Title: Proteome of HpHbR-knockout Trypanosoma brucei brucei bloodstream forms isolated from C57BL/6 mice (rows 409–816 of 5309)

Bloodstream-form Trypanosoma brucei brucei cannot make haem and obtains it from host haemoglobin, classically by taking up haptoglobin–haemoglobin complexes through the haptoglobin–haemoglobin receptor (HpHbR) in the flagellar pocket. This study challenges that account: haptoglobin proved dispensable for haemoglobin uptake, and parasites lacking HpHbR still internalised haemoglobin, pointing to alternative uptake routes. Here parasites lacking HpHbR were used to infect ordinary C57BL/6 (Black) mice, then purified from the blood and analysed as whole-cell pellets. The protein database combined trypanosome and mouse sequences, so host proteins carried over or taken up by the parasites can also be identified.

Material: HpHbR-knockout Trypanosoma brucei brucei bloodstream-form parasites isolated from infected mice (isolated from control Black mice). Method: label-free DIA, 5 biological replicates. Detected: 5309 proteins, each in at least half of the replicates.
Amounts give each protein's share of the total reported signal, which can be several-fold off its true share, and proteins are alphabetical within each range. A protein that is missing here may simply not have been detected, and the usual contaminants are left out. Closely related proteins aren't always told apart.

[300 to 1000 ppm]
• Apoa1 (Apolipoprotein A-I) from Mus musculus
• Dnah7b (Dynein, axonemal, heavy chain 7B) from Mus musculus
• GSK3 (Glycogen synthase kinase 3) from Trypanosoma brucei
• Hba (Hemoglobin subunit alpha) from Mus musculus
• Tb05.5K5.70 (nucleolar RNA helicase II, putative, BAC from homologous region on chr5, nucleolar RNA helicase Gu, putative)
• Tb11.v5.0214 (retrotransposon hot spot (RHS) protein, putative) from Trypanosoma brucei
• Tb11.v5.0228 (75 kDa invariant surface glycoprotein, putative)
• Tb11.v5.0230 (75 kDa invariant surface glycoprotein, putative)
• Tb11.v5.0742 (proteasome beta-1 subunit, putative)
• Tb11.v5.1057 (protein kinase, putative)
• Tb927.1.1670 (ARM-like helical domain-containing protein) from Trypanosoma brucei
• Tb927.1.2570 (coatomer beta subunit)
• Tb927.1.4830 (phospholipase A1) from Trypanosoma brucei
• Tb927.10.11300 (paraflagellar rod component, putative)
• Tb927.10.12840 (mitochondrial carrier protein)
• Tb927.10.12940 (predicted zinc finger protein)
• Tb927.10.13280 (hypothetical protein, conserved)
• Tb927.10.13517 (40S ribosomal protein S27-like, putative)
• Tb927.10.13630 (glucosidase, putative)
• Tb927.10.13720 (RNA-binding protein 29, putative)
• Tb927.10.14160 (Aquaglyceroporin 3)
• Tb927.10.14700 (hypothetical protein, conserved)
• Tb927.10.14990 (intraflagellar transport protein 80)
• Tb927.10.1550 (proteasome regulatory non-ATP-ase subunit 5)
• Tb927.10.15720 (proteasome regulatory non-ATP-ase subunit 9)
• Tb927.10.170 (pseudouridine synthase, Cbf5p)
• Tb927.10.200 (vacuolar ATP synthase, putative)
• Tb927.10.230 (proteasome subunit alpha type-5, putative)
• Tb927.10.2640 (intraflagellar transport protein 81)
• Tb927.10.2730 (START domain containing protein, putative)
• Tb927.10.3260 (Long-chain-fatty-acid--CoA ligase 5 (EC 6.2.1.3) (Long-chain acyl-CoA synthetase 5) (LACS 5), putative)
• Tb927.10.3280 (60S ribosomal proteins L38, putative)
• Tb927.10.3760 (vacuolar ATP synthase subunit d, putative)
• Tb927.10.7230 (Flagellar Member 1)
• Tb927.10.8020 (prolyl endopeptidase)
• Tb927.10.8040 (beta adaptin, putative)
• Tb927.10.8270 (eukaryotic translation initiation factor 3 subunit c)
• Tb927.10.8980 (hypothetical protein, conserved)
• Tb927.10.9190 (isoleucyl-tRNA synthetase, putative)
• Tb927.10.9250 (adenylyl cyclase-associated protein, putative)
• Tb927.10.9740 (Regulatory particle triple-A ATPase subunit 6)
• Tb927.11.10760 (kinesin-D)
• Tb927.11.11010 (microtubule inner protein MC1)
• Tb927.11.11460 (Mitochondrial import receptor subunit ATOM69)
• Tb927.11.1150 (radial spoke protein 3)
• Tb927.11.11900 (Coatomer subunit gamma)
• Tb927.11.14190 (Tudor domain protein 1)
• Tb927.11.14300 (Dynein intermediate chain, axonemal)
• Tb927.11.15030 (small GTPase)
• Tb927.11.2470 (metallo-peptidase, Clan MF, Family M17)
• Tb927.11.2540 (hypothetical protein, conserved)
• Tb927.11.3030 (phosphoribosylpyrophosphate synthetase, putative)
• Tb927.11.3220 (metacaspase)
• Tb927.11.3380 (Ran-binding protein 1, putative)
• Tb927.11.3730 (leucyl-tRNA synthetase, putative)
• Tb927.11.3740 (proteasome regulatory ATPase subunit 2)
• Tb927.11.3770 (Dpy-30 motif containing protein, putative)
• Tb927.11.4420 (hypothetical protein, conserved)
• Tb927.11.4700 (prostaglandin f synthase)
• Tb927.11.4900 (WD40/YVTN repeat-like-containing protein)
• Tb927.11.6300 (40S ribosomal protein S5, putative)
• Tb927.11.6370 (leucine-rich repeat protein (LRRP), putative)
• Tb927.11.6440 (Essential Nuclear Factor, 49 kDa)
• Tb927.11.760 (protein phosphatase 2C, putative)
• Tb927.11.7840 (ribonucleoside-diphosphate reductase large chain)
• Tb927.11.8060 (SNARE associated Golgi protein, putative)
• Tb927.11.9400 (hypothetical protein, conserved)
• Tb927.11.9700 (transcription factor BTF3, putative)
• Tb927.2.340 (retrotransposon hot spot protein 4 (RHS4), putative)
• Tb927.2.4370 (trypanothione synthetase)
• Tb927.3.4680 (RAB GDP dissociation inhibitor alpha, putative)
• Tb927.3.4750 (Aminopeptidase M1, putative)
• Tb927.3.5490 (Putative intraflagellar transport protein B2)
• Tb927.3.5620 (Facilitates chromatin transcription complex subunit spt16, FACT complex subunit SPT16)
• Tb927.3.930 (dynein heavy chain, putative)
• Tb927.4.2310 (asparaginyl-tRNA synthetase, putative)
• Tb927.5.1300 (V-type proton ATPase subunit a, putative)
• Tb927.5.1730 (Ecotin-like protein 4) from Trypanosoma brucei
• Tb927.5.2190 (META domain/Domain of unknown function (DUF1935), putative)
• Tb927.5.2850 (radial spoke protein RSP2, putative)
• Tb927.6.1570 (2-hydroxy-3-oxopropionate reductase, putative)
• Tb927.6.1770 (kinesin, putative)
• Tb927.6.1800 (protein phosphatase 2C, putative)
• Tb927.6.2640 (importin alpha subunit, putative)
• Tb927.6.3500 (endosomal trafficking protein RME-8, putative)
• Tb927.6.3650 (ADP-ribosylation factor-like protein 3C, putative)
• Tb927.6.4320 (Protein of unknown function (DUF2817), putative)
• Tb927.6.4590 (glutamyl-tRNA synthetase, putative)
• Tb927.7.1110 (asparagine synthetase a, putative)
• Tb927.7.2550 (proteasome regulatory ATPase subunit 5)
• Tb927.7.3420 (peptidyl-prolyl cis-trans isomerase, putative)
• Tb927.7.3630 (TPR-repeat-containing chaperone protein DNAJ, putative)
• Tb927.7.5340 (cAMP response protein 3)
• Tb927.7.6910 (Phosphatidylinositol 4-phosphate 5-kinase, putative)
• Tb927.7.7040 (methylthioadenosine phosphorylase, putative)
• Tb927.7.7460 (ZC3H41-associated protein)
• Tb927.7.7530 (receptor-type adenylate cyclase GRESAG 4, putative)
• Tb927.8.1550 (paraflagellar rod component, putative)
• Tb927.8.2050 (GDP-mannose pyrophosphorylase)
• Tb927.8.4210 (basal body component, putative)
• Tb927.8.4280 (nuclear transport factor 2, putative)
• Tb927.8.4500 (Eukaryotic translation initiation factor 4 gamma 5)
• Tb927.8.4890 (endoplasmic reticulum oxidoreductin, putative)
• Tb927.8.5380 (ubiquitin fold modifier protein, putative)
• Tb927.8.6150 (40S ribosomal protein S8, putative)
• Tb927.8.6240 (STOP axonemal protein)
• Tb927.8.650 (cation-transporting ATPase, putative)
• Tb927.9.15460 (calcium motive p-type ATPase, putative)
• Tb927.9.4190 (fatty acyl CoA syntetase 1)
• Tb927.9.6560 (pseudokinase NRP1)
• Tb927.9.7110 (GRAM domain containing protein, putative)
• Tb927.9.9290 (polyadenylate-binding protein 1)

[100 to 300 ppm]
• CFAP43 (Cilia- and flagella-associated protein 43) from Trypanosoma brucei
• Hbb-bs (Beta-globin) from Mus musculus
• Hpx (Hemopexin) from Mus musculus
• PIFTC3 (Intraflagellar transport protein 56 homolog) from Trypanosoma brucei
• Tb05.5K5.200 (guanine aminase, putative, guanine aminohydrolase, putative, guanine deaminase, putative, guanase, putative, BAC from homologous region on chr5) from Trypanosoma brucei
• Tb05.5K5.210 (Uncharacterized protein) from Trypanosoma brucei
• Tb05.5K5.30 (BAC from homologous region on chr5, serine/threonine protein phosphatase, putative)
• Tb10.v4.0248 (EF-hand domain pair, putative) from Trypanosoma brucei
• Tb11.01.6240 (expression site-associated gene 2 (ESAG2) protein, putative) from Trypanosoma brucei
• Tb11.02.5420 (NADPH-cytochrome p450 reductase, putative) from Trypanosoma brucei
• Tb11.0360 (MSP-A, putative, chrXI additional, unordered contigs) from Trypanosoma brucei
• Tb11.0840 (Uncharacterized protein) from Trypanosoma brucei
• Tb11.0890 (chrXI additional, unordered contigs, epsin, putative) from Trypanosoma brucei
• Tb11.v5.0154 (WD domain, G-beta repeat, putative)
• Tb11.v5.0172 (hypothetical protein, conserved)
• Tb11.v5.0196 (Proteasome subunit A N-terminal signature/Proteasome subunit, putative)
• Tb11.v5.0199 (universal minicircle sequence binding protein, putative)
• Tb11.v5.0200 (proteasome beta 5 subunit, putative)
• Tb11.v5.0216 (invariant surface glycoprotein, putative) from Trypanosoma brucei
• Tb11.v5.0265 (Thioredoxin-like, putative)
• Tb11.v5.0288 (ribonucleoside-diphosphate reductase small chain, putative)
• Tb11.v5.0356 (cytidine triphosphate synthase, putative) from Trypanosoma brucei
• Tb11.v5.0365 (hypothetical protein, conserved)
• Tb11.v5.0394 (hypothetical protein, conserved)
• Tb11.v5.0464 (vesicular-fusion protein nsf, putative) from Trypanosoma brucei
• Tb11.v5.0527 (WD domain, G-beta repeat, putative)
• Tb11.v5.0611 (hypothetical protein, conserved)
• Tb11.v5.0655 (trypanosome RHS family, putative)
• Tb11.v5.0670 (retrotransposon hot spot (RHS) protein, putative)
• Tb11.v5.0731 (65 kDa invariant surface glycoprotein, putative)
• Tb927.1.2260 (small myristoylated protein 1-2) from Trypanosoma brucei
• Tb927.1.3110 (soluble N-ethylmaleimide sensitive factor (NSF) attachment protein, putative) from Trypanosoma brucei
• Tb927.10.1070 (cdc2-related kinase 1)
• Tb927.10.11080 (paraflagellar rod protein)
• Tb927.10.1230 (Enriched in surface-labeled proteome protein 23)
• Tb927.10.12330 (zinc finger protein family member, putative)
• Tb927.10.12410 (hypothetical protein, conserved)
• Tb927.10.12700 (pyruvate dehydrogenase E1 alpha subunit, putative)
• Tb927.10.13860 (GPI-anchor transamidase subunit 8 (GPI8))
• Tb927.10.13960 (paralyzed flagella protein 20)
• Tb927.10.14010 (tubulin cofactor C domain-containing protein RP2)
• Tb927.10.14040 (vacuolar ATP synthase subunit c, putative)
• Tb927.10.14240 (N-myristoyltransferase)
• Tb927.10.1450 (Centrin arm-associated protein 1)
• Tb927.10.14510 (root hair defective 3 GTP-binding protein (RHD3), putative)
• Tb927.10.14610 (leucine-rich repeat protein (LRRP), putative)
• Tb927.10.14740 (hypothetical protein, conserved)
• Tb927.10.14780 (Canertinib-binding protein kinase 1)
• Tb927.10.1500 (methionyl-tRNA synthetase, putative)
• Tb927.10.1510 (CCR4-NOT transcription complex subunit 1)
• Tb927.10.190 (40S ribosomal protein S6, putative)
• Tb927.10.1970 (CHAT domain containing protein, putative)
• Tb927.10.2240 (RNA binding protein)
• Tb927.10.2380 (Tetratricopeptide repeat, putative)
• Tb927.10.2490 (glucose-6-phosphate 1-dehydrogenase)
• Tb927.10.2530 (adenylate kinase, putative)
• Tb927.10.2810 (hypothetical protein, conserved)
• Tb927.10.2900 (importin beta-1 subunit, putative)
• Tb927.10.2980 (proteasome regulatory non-ATPase subunit 11)
• Tb927.10.3520 (protease regulatory ATPase subunit 4)
• Tb927.10.3560 (Protein arginine N-methyltransferase 1, prozyme)
• Tb927.10.3640 (nuclear transmembrane protein, putative)
• Tb927.10.4040 (3-keto-dihydrosphingosine reductase)
• Tb927.10.450 (Component of motile flagella 62)
• Tb927.10.4610 (dolicholphosphate-mannose synthase, putative)
• Tb927.10.4640 (eukaryotic translation initiation factor 3 subunit l)
• Tb927.10.4690 (dynein light chain, putative)
• Tb927.10.4710 (proteasome subunit beta type-2, putative)
• Tb927.10.5030 (ubiquitin/ribosomal protein S27a, putative)
• Tb927.10.5140 (Mitogen-activated protein kinase 6)
• Tb927.10.5230 (ADP-ribosylation factor-like protein 13, putative)
• Tb927.10.5400 (hypothetical protein, conserved)
• Tb927.10.5690 (procyclin-associated gene 2 (PAG2) protein, putative)
• Tb927.10.5860 (hypothetical protein, conserved)
• Tb927.10.5940 (NEK family Serine/threonine-protein kinase, putative)
• Tb927.10.6640 (transmembrane emp24 domain-containing protein)
• Tb927.10.6940 (Dipeptidyl-peptidase 8-like, putative)
• Tb927.10.730 (ATP synthase, putative)
• Tb927.10.7330 (40S ribosomal protein S24E, putative)
• Tb927.10.7410 (succinyl-CoA ligase)
• Tb927.10.7500 (fibrillarin)
• Tb927.10.7690 (Component of motile flagella 4)
• Tb927.10.9430 (phosphoribosylpyrophosphate synthetase, putative)
• Tb927.10.9700 (Flagellum attachment zone protein 22)
• Tb927.11.10070 (Bromodomain factor 3, putative)
• Tb927.11.10240 (ATP-dependent protease subunit HslV)
• Tb927.11.10540 (hypothetical protein, conserved)
• Tb927.11.1110 (calpain, putative)
• Tb927.11.11220 (dynein heavy chain, putative)
• Tb927.11.11290 (heat shock protein 70, putative)
• Tb927.11.12680 (prefoldin subunit 2, putative)
• Tb927.11.12850 (oligopeptidase b)
• Tb927.11.13300 (Intraflagellar transport protein 25)
• Tb927.11.13670 (hypothetical protein, conserved)
• Tb927.11.13780 (profilin)
• Tb927.11.14120 (phenylalanyl-tRNA synthetase alpha chain, putative)
• Tb927.11.1420 (hypothetical protein, conserved)
• Tb927.11.14310 (small nuclear ribonucleoprotein Sm-G)
• Tb927.11.14430 (proteasome regulatory non-ATP-ase subunit)
• Tb927.11.14900 (coatomer subunit epsilon)
• Tb927.11.15020 (iron superoxide dismutase)
• Tb927.11.15140 (Cytoskeleton-associated protein 62 kDa)
• Tb927.11.15240 (Ras-related protein RAB2B, putative)
• Tb927.11.15370 (Importin subunit beta-4, putative)
• Tb927.11.15420 (eukaryotic translation initiation factor 3 subunit k)
• Tb927.11.15680 (hypothetical protein, conserved)
• Tb927.11.15910 (iron superoxide dismutase)
• Tb927.11.16160 (ATP binding protein-like protein)
• Tb927.11.16400 (kinetoplast-associated protein 3, putative)
• Tb927.11.16720 (mitotic cyclin 6)
• Tb927.11.16830 (Rab-like 5, small G protein)
• Tb927.11.16970 (protein phosphatase 4, putative)
• Tb927.11.2130 (proteasome regulatory non-ATP-ase subunit 3)
• Tb927.11.2360 (phenylalanyl-tRNA synthetase (beta subunit), putative)
• Tb927.11.2430 (Cytoplasmic dynein 2 heavy chain (DYNC2H2), putative)
• Tb927.11.2500 (Metallocarboxypeptidase 1)
• Tb927.11.2570 (hypothetical protein, conserved)
• Tb927.11.3000 (60S ribosomal protein L37, putative)
• Tb927.11.3490 (hypothetical protein, conserved)
• Tb927.11.3500 (Dpy-30 motif containing protein, putative)
• Tb927.11.4450 (ALBA-Domain Protein)
• Tb927.11.4480 (Flagellar radial spoke protein 4/6)
• Tb927.11.4860 (Ring finger domain containing protein, putative)
• Tb927.11.5000 (Dynein intermediate chain 1, axonemal)
• Tb927.11.5180 (hypothetical protein, conserved)
• Tb927.11.5510 (dynein light chain p28, axonemal, putative)
• Tb927.11.6230 (protein transport protein SEC61 subunit alpha, putative)
• Tb927.11.6460 (EF-hand domain pair, putative)
• Tb927.11.6590 (metallo-peptidase, Clan MF, Family M17)
• Tb927.11.6610 (hypothetical protein, conserved)
• Tb927.11.7350 (Histone H2B variant V)
• Tb927.11.7675 (ribosomal protein S10p/S20)
• Tb927.11.7707 (Tctex-1 family, putative)
• Tb927.11.8160 (dynein heavy chain, putative)
• Tb927.11.8950 (leucine rich repeat)
• Tb927.11.9130 (Replication factor A protein 1)
• Tb927.11.9220 (proteasome regulatory non-ATP-ase subunit 2)
• Tb927.11.9420 (ATP synthase, putative)
• Tb927.11.9610 (eukaryotic translation initiation factor 3 subunit i)
• Tb927.11.980 (Nucleoporin NUP158)
• Tb927.11.9910 (Domain of unknown function (DUF3846)/TPR repeat, putative)
• Tb927.2.1560 (peptidyl-prolyl cis-trans isomerase, putative)
• Tb927.2.2440 (proteasome regulatory non-ATPase subunit 6)
• Tb927.2.3030 (ATP-dependent Clp protease subunit, heat shock protein 78 (HSP78), putative)
• Tb927.2.3265 (unspecified product)
• Tb927.2.3270 (65 kDa invariant surface glycoprotein)
• Tb927.2.3290 (65 kDa invariant surface glycoprotein)
• Tb927.2.3580 (transcription elongation factor s-II, putative)
• Tb927.2.560 (retrotransposon hot spot protein 4 (RHS4), putative)
• Tb927.2.6050 (beta prime COP protein)
• Tb927.2.6220 (adenosine transporter 2, putative)
• Tb927.3.1060 (cAMP Response Protein 4)
• Tb927.3.1110 (Putative intraflagellar transport protein A1)
• Tb927.3.1380 (ATP synthase subunit beta, mitochondrial)
• Tb927.3.1670 (Cilia- and flagella-associated protein 251, putative)
• Tb927.3.1680 (Eukaryotic translation initiation factor 3 subunit F)
• Tb927.3.2100 (hypothetical protein, conserved)
• Tb927.3.2230 (succinyl-CoA synthetase alpha subunit, putative)
• Tb927.3.2310 (parkin coregulated gene protein)
• Tb927.3.3130 (Present in the outer mitochondrial membrane proteome 24)
• Tb927.3.3190 (Serine/threonine-protein kinase NEK7, putative)
• Tb927.3.3410 (aspartyl aminopeptidase, putative)
• Tb927.3.3690 (flagellar radial spoke protein-like, putative)
• Tb927.3.3830 (hypothetical protein, conserved)
• Tb927.3.4040 (Ankyrin repeats (3 copies), putative)
• Tb927.3.4840 (ubiquitin carboxyl-terminal hydrolase, putative)
• Tb927.3.5020 (Flagellar Member 6)
• Tb927.3.5060 (Ankyrin repeats (many copies)/Ankyrin repeats (3 copies), putative)
• Tb927.3.5500 (DNA-directed RNA polymerase II subunit 3, putative)
• Tb927.3.5520 (26S proteasome regulatory non-ATPase subunit)
• Tb927.3.5540 (dynein intermediate chain WDRD34, putative)
• Tb927.3.5660 (UDP-GlcNAc:alpha3-D-mannoside beta-1,2-N-acetylglucosaminyltransferase I)
• Tb927.3.780 (proteasome alpha 7 subunit)
• Tb927.4.1230 (hypothetical protein)
• Tb927.4.1330 (DNA topoisomerase IB, large subunit)
• Tb927.4.1540 (NAD dependent epimerase/dehydratase family, putative)
• Tb927.4.1720 (Nucleoside diphosphate kinase 3)
• Tb927.4.1740 (Component of motile flagella 41)
• Tb927.4.1920 (GPI transamidase subunit 16, putative)
• Tb927.4.1930 (eukaryotic translation initiation factor 3 subunit g)
• Tb927.4.2060 (Flagellum attachment zone protein 8)
• Tb927.4.2760 (Protein of unknown function (DUF3808), putative)
• Tb927.4.4040 (hypothetical protein, conserved)
• Tb927.4.410
• Tb927.4.4380 (Pyrophosphate-energized vacuolar membrane proton pump 1)
• Tb927.4.4440 (adenylyl cyclase)
• Tb927.4.4490 (multidrug resistance protein E)
• Tb927.4.450 (coatomer alpha subunit, putative)
• Tb927.4.4700 (hypothetical protein, conserved)
• Tb927.4.5000 (Flagellum attachment zone protein 28)
• Tb927.4.560 (Cytoplasmic dynein 2 heavy chain (DYNC2H1), putative) from Trypanosoma brucei
• Tb927.4.870 (dynein heavy chain, putative)
• Tb927.4.920 (TPR repeat, putative)
• Tb927.5.1260 (Sulfate transporter N-terminal domain with GLY motif/Sulfate transporter family, putative)
• Tb927.5.1700 (replication Factor A 28 kDa subunit, putative)
• Tb927.5.2080 (GMP reductase)
• Tb927.5.2090 (kinesin, putative)
• Tb927.5.2320 (Mak10 subunit, NatC N(alpha)-terminal acetyltransferase, putative)
• Tb927.5.2950 (Component of motile flagella 3)
• Tb927.5.3030 (Intraflagellar transport protein 121)
• Tb927.5.3170 (ribose-phosphate pyrophosphokinase, putative)
• Tb927.5.3210 (small ubiquitin-related modifier)
• Tb927.5.3450 (eukaryotic translation initiation factor eIF2A, putative)
• Tb927.5.3820 (aspartate carbamoyltransferase, putative)
• Tb927.5.4460 (Major vault protein) from Trypanosoma brucei
• Tb927.5.890 (oligosaccharyl transferase subunit, putative)
• Tb927.5.900 (oligosaccharyl transferase subunit, putative)
• Tb927.5.950 (monothiol glutaredoxin, putative)
• Tb927.6.1090 (proteasome regulatory ATPase subunit 3)
• Tb927.6.1470 (hypothetical protein, conserved)
• Tb927.6.1660 (hypothetical protein, conserved)
• Tb927.6.2060 (histidyl-tRNA synthetase)
• Tb927.6.2550 (RNA-binding protein, putative)
• Tb927.6.3290 (intraflagellar transport protein 20)
• Tb927.6.3640 (zinc finger of C3HC4-type, RING/B-box zinc finger, putative)
• Tb927.6.3940 (Autophagy-related protein 27, putative)
• Tb927.6.400 (peptidase M20/M25/M40, putative)
• Tb927.6.4000 (small glutamine-rich tetratricopeptide repeat protein, putative)
• Tb927.6.4020 (hypothetical protein, conserved)
• Tb927.6.4370 (eukaryotic translation initiation factor 3 subunit d)
• Tb927.6.4390 (kinesin, putative)
• Tb927.6.4710 (calmodulin, putative)
• Tb927.6.5080 (Protein of unknown function (DUF3808), putative)
• Tb927.6.700 (alanyl-tRNA synthetase, putative)
• Tb927.6.950 (cysteinyl-tRNA synthetase, putative)
• Tb927.7.1430 (leucine-rich repeat protein (LRRP), putative)
• Tb927.7.190 (thimet oligopeptidase, putative)
• Tb927.7.1920 (paraflagellar rod component, putative)
• Tb927.7.2070 (heat shock protein DNAJ, putative)
• Tb927.7.2100 (GMP synthase [glutamine-hydrolysing])
• Tb927.7.2260 (SEP domain containing protein, putative)
• Tb927.7.2440 (pyrroline-5-carboxylate reductase, putative)
• Tb927.7.2500 (proteasome regulatory ATPase subunit 1)
• Tb927.7.3180 (adaptor complex AP-1 medium subunit, putative, Mu-adaptin 1, putative)
• Tb927.7.3370 (Intraflagellar transport protein 74, putative)
• Tb927.7.3620 (tyrosyl-tRNA synthetase)
• Tb927.7.3740 (SUMO-interacting motif-containing protein)
• Tb927.7.4460 (von Willebrand factor type A domain containing protein, putative)
• Tb927.7.570 (prefoldin, putative)
• Tb927.7.7420 (ATP synthase F1, alpha subunit)
• Tb927.7.760 (hypothetical protein, conserved)
• Tb927.8.1160 (vacuolar-type Ca2+-ATPase, putative)
• Tb927.8.1540 (hypothetical protein, conserved)
• Tb927.8.1960 (CCR4-NOT transcription complex subunit 11)
• Tb927.8.2250 (Fungal tRNA ligase phosphodiesterase domain containing protein, putative)
• Tb927.8.2460 (hypothetical protein, conserved)
• Tb927.8.2520 (acetyl-CoA synthetase, putative)
• Tb927.8.2740 (mitochondrial RNA binding protein)
• Tb927.8.2780 (RNA-binding protein RBP10, putative)
• Tb927.8.3250 (dynein heavy chain, putative)
• Tb927.8.3550 (mitogen-activated protein kinase 3, putative)
• Tb927.8.3790 (paraflagellar rod component, putative)
• Tb927.8.4060 (Flagellum adhesion protein 2, putative)
• Tb927.8.5760 (Ankyrin repeats (many copies)/Alpha/beta hydrolase family, putative)
• Tb927.8.6030 (60S ribosomal protein L12, putative)
• Tb927.8.6060 (2-amino-3-ketobutyrate coenzyme A ligase)
• Tb927.8.6110 (3-hydroxy-3-methylglutaryl-CoA synthase, putative)
• Tb927.8.6430 (hypothetical protein, conserved)
• Tb927.8.7170 (inositol polyphosphate 1-phosphatase, putative)
• Tb927.8.8150 (C2 domain containing protein, putative)
• Tb927.8.820 (VID27 cytoplasmic protein, putative)
• Tb927.8.8280 (hypothetical protein, conserved)
• Tb927.8.890 (Ras-related protein Rab1A)
• Tb927.8.980 (phosphoacetylglucosamine mutase)
• Tb927.9.10890 (Regulatory subunit of type II PKA R-subunit, putative)
• Tb927.9.11030 (cAMP-dependent protein kinase catalytic subunit 2)
• Tb927.9.11260 (nucleoside diphosphate kinase, putative)
• Tb927.9.11330 (proteasome beta 2 subunit, putative, 20S proteasome subunit)
• Tb927.9.11640 (hypothetical protein, conserved)
• Tb927.9.12510 (ATP-dependent DEAD/H RNA helicase, putative)
• Tb927.9.13440 (Flagellar Member 5)
• Tb927.9.13510 (Poly(A)-specific ribonuclease PARN-3)
• Tb927.9.14480 (dynein-associated protein, putative)
• Tb927.9.15070 (hypothetical protein, conserved)
• Tb927.9.1600 (hypothetical protein, conserved)
• Tb927.9.1880 (WD domain, G-beta repeat, putative)
• Tb927.9.2010 (kynureninase, putative)
• Tb927.9.2590 (hypothetical protein, conserved)
• Tb927.9.3280 (exopolyphosphatase)
• Tb927.9.3440 (cyclophilin type peptidyl-prolyl cis-trans isomerase, putative)
• Tb927.9.3770 (hypothetical protein, conserved)
• Tb927.9.4500 (heat shock protein, putative)
• Tb927.9.5730 (nucleosome assembly protein-like protein)
• Tb927.9.6130 (calmodulin, putative)
• Tb927.9.6580 (hypothetical protein, conserved)
• Tb927.9.7550 (adenylosuccinate lyase, putative)
• Tb927.9.8000 (ubiquitin-protein ligase, putative, ubiquitin carrier protein, putative, ubiquitin-conjugating enzyme E2, putative)
• Tb927.9.8100 (nascent polypeptide associated complex subunit, putative)
• Tb927.9.8990 (Ankyrin repeats (3 copies), putative)
• Tb927.9.9060 (Lsm12 protein, putative)
• Tb927.9.9660 (Mitochondrial import receptor subunit ATOM40)
• Tb927.9.9670 (proteasome alpha 1 subunit, putative, 20S proteasome subunit alpha-6, (putative))
• Tb927.9.9940 (parkin coregulated gene protein)
• Try10 (trypsin) from Mus musculus
• Tubb5 (Tubulin beta-5 chain) from Mus musculus
• Txndc5 (Thioredoxin domain-containing protein 5) from Mus musculus